## hchA Protein/nucleic acid deglycase 1, Escherichia coli [P31658]

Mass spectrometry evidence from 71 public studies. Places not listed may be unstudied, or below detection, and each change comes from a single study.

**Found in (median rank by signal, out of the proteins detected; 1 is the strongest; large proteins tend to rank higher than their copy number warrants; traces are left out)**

- cultured cells (Escherichia coli with Escherichia phage hildybeyeler)	rank 61 of 2400 (1 study)
- bdelloplasts (Escherichia coli with Bdellovibrio bacteriovorus)	rank 170 of 670 (1 study)
- biofilm	rank 380 of 2100 (2 studies, 280 to 470)
- cultured cells (Escherichia coli with Eggerthella lenta)	rank 350 of 1300 (1 study)
- cultured cells	rank 430 of 1700 (61 studies, middle half 210 to 580)
- adhered cells	rank 340 of 1000 (1 study)
- cultured cells (Escherichia coli with Escherichia virus T7)	rank 1400 of 2700 (1 study)

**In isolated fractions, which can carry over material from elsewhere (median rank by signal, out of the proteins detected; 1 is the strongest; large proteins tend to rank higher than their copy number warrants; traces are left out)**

- cultured cells, Tris-soluble fraction	rank 210 of 830 (1 study)
- cultured cells, soluble high molecular weight fraction	rank 370 of 1800 (1 study)
- cultured cells, soluble fraction	rank 450 of 2100 (1 study)
- cultured cells, protein aggregates	rank 520 of 2400 (1 study)
- cultured cells, insoluble fraction	rank 460 of 1900 (3 studies, 120 to 500)

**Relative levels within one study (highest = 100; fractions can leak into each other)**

- fractions of cultured cells: Tris-soluble fraction 100

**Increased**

- pta mutant vs wild type — Escherichia coli cells — 3.8x (n=3)
- editing-deficient IleRS vs wild-type IleRS, both with clpB deletion and norvaline added — Escherichia coli K-12 cells — 1.9x (n=4)
- fur deletion vs wild type, aerobic growth — Escherichia coli K-12 MG1655 cells grown in MOPS glucose minimal medium — 2.1x (n=3)
- carbon starvation (4 h in M9 salts without carbon) vs exponential growth in LB — Escherichia coli K-12 cultures grown in LB — 2.4x (n=2)
- early stationary phase vs exponential phase — Escherichia coli K-12 DH5α cells grown in M9LB medium — 1.5x (n=3)
- exponential phase vs lag phase — OOPS interphase (protein-RNA adducts) from UV-cross-linked Escherichia coli K-12 DH5α cells grown in M9LB medium — 1.4x (n=3)
- nitroxoline-resistant mutant M1 vs wild type — Escherichia coli ATCC 25922 grown to early stationary phase in Mueller-Hinton broth — 1.7x (n=4)
- 5x rnpA49 amplification vs rnpA49 parent, both at 30 C — Escherichia coli K-12 MG1655 cultures — 1.4x (n=2)
- 5x rnpA49 amplification vs rnpA49 parent, both at 40 C — Escherichia coli K-12 MG1655 cultures — 1.4x (n=2)
- 0.95 mM glyphosate added at 4 h (acute) vs vehicle control — Escherichia coli K-12 MG1655 cultures in minimal medium — 1.6x (n=3)
- tolC ybjP double deletion vs wild type, stationary phase — Escherichia coli BW25113 cells grown in Mueller Hinton broth, stationary phase — 1.6x (n=3)

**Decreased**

- L31 deletion vs wild type — Escherichia coli K-12 MG1655 cells — 1.6x (n=3)
- aerobic vs anaerobic growth, wild type — Escherichia coli K-12 MG1655 cells grown in MOPS glucose minimal medium — 2.7x (n=3)
- 90 min outgrowth vs stationary phase (0 min) — Escherichia coli K-12 cells growing in LB — 4.5x (n=2)
- relA spoT double mutant vs wild type — Escherichia coli MG1655 cultures grown to mid-log phase — 2.3x (n=3)
- hfq deletion vs wild type — Escherichia coli K-12 MG1655 cells grown in Gutnick minimal medium and nitrogen-starved for 24 h — 2.3x (n=3)
- corramycin (0.125x MIC) vs DMSO — Escherichia coli ATCC 25922 cells grown in LB to early stationary phase — 2.6x (n=4)
- K4M* strain vs K4e parental strain, during mevalonate production — engineered formatotrophic Escherichia coli K4 strains carrying the mevalonate pathway plasmid — 1.7x (n=4)
- evolved K4Me1 vs K4e parental strain, during mevalonate production — engineered formatotrophic Escherichia coli K4 strains carrying the mevalonate pathway plasmid — 1.9x (n=4)
- evolved K4Me2 vs K4e parental strain, during mevalonate production — engineered formatotrophic Escherichia coli K4 strains carrying the mevalonate pathway plasmid — 6.6x (n=4)
- glucose plus casamino acids vs glucose only, wild type — Escherichia coli BW25113 cells grown in M9 minimal medium — 2.6x (n=3)
- glucose plus casamino acids vs glucose only, argR deletion — Escherichia coli BW25113 cells grown in M9 minimal medium — 2.4x (n=3)
- glucose plus casamino acids vs glucose only, strain LY177 — Escherichia coli cells grown in M9 minimal medium — 3.3x (n=3)
- evolved clones after 18 rounds of adaptive evolution vs starting unevolved strain — engineered fermentation-deficient Escherichia coli CM15 strain expressing the rBOX fatty-alcohol pathway, grown on glucose in M9 medium — 3.4x (n=3)
- 0.5 mM IPTG vs no IPTG, phaB plasmid — engineered E. coli strain MX203 cultures — 1.7x (n=3)

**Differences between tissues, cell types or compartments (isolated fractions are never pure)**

- Tris/Triton X-100-soluble fraction vs Tris-soluble fraction — Escherichia coli K-12 MG1655 cells grown in LB to early stationary phase — quantified only in Tris-soluble (n=3)
- outer membrane vesicles vs parent whole bacteria — Escherichia coli cultured cells — 3.1x lower (n=3)